# Interferon-related developmental regulator 1 (Ifrd1) in Rattus norvegicus [P20695]

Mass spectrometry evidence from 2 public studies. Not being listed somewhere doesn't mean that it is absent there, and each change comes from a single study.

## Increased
* 3 h after oleic acid vs before treatment — lung tissue of rats — 1.7× (n=3)
* 6 h after oleic acid vs before treatment — lung tissue of rats — 2.1× (n=3)
* iE-DAP (24 h) vs untreated — rat alveolar macrophage NR8383 cells — 1.8× (n=4)
* iE-DAP with CDX vs iE-DAP alone — rat alveolar macrophage NR8383 cells — 2.2× (n=4)